Rattus norvegicus R3hdm1, R3H domain containing 1

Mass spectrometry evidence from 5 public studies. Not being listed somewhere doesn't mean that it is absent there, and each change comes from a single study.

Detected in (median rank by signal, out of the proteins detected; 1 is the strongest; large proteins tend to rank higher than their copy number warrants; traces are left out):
* cerebellum molecular layer; rank 3100 of 5100 (1 study)
* INS-1 cells; rank 3400 of 5000 (1 study)
* INS-1E cells; rank 5400 of 10000 (1 study)
* neurointermediate lobe of pituitary; rank 4900 of 7800 (1 study)

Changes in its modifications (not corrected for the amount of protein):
* S1005 phosphorylation (F1LNT3): DNP vs untreated, in differentiated rat L6 myotubes: 3.8× lower (n=4)
* S1005 phosphorylation (F1LNT3): aripiprazole vs untreated, in differentiated rat L6 myotubes: 2.6× lower (n=4)
* S111 phosphorylation (F1LNT3): DNP vs untreated, in differentiated rat L6 myotubes: 3.4× lower (n=4)
* S111 phosphorylation (F1LNT3): thapsigargin vs untreated, in differentiated rat L6 myotubes: 4.7× higher (n=4)
* S261 and/or S262 phosphorylation (F1LNT3): aripiprazole vs untreated, in differentiated rat L6 myotubes: 2.3× lower (n=4)
* S299 phosphorylation (F1LNT3): thapsigargin vs untreated, in differentiated rat L6 myotubes: quantified only in thapsigargin (n=4)
* S302 phosphorylation (F1LNT3): hyperosmotic stress vs untreated, in differentiated rat L6 myotubes: 1.9× higher (n=3)
* S305 phosphorylation (F1LNT3): hyperosmotic stress vs untreated, in differentiated rat L6 myotubes: 1.9× higher (n=3)
* S337 phosphorylation (F1LNT3): DNP vs untreated, in differentiated rat L6 myotubes: 3.5× lower (n=4)
* S337 phosphorylation (F1LNT3): thapsigargin vs untreated, in differentiated rat L6 myotubes: 2.1× lower (n=4)
* S340 phosphorylation (F1LNT3): DNP vs untreated, in differentiated rat L6 myotubes: 2.2× lower (n=4)
* S340 phosphorylation (F1LNT3): thapsigargin vs untreated, in differentiated rat L6 myotubes: 1.8× lower (n=4)
* S347 phosphorylation (F1LNT3): DNP vs untreated, in differentiated rat L6 myotubes: 4.5× lower (n=4)
* T109 phosphorylation (F1LNT3): thapsigargin vs untreated, in differentiated rat L6 myotubes: 15× higher (n=4)
* T109 phosphorylation (F1LNT3): hyperosmotic stress vs untreated, in differentiated rat L6 myotubes: 4.4× higher (n=3)
* T341 phosphorylation (F1LNT3): thapsigargin vs untreated, in differentiated rat L6 myotubes: 1.6× lower (n=4)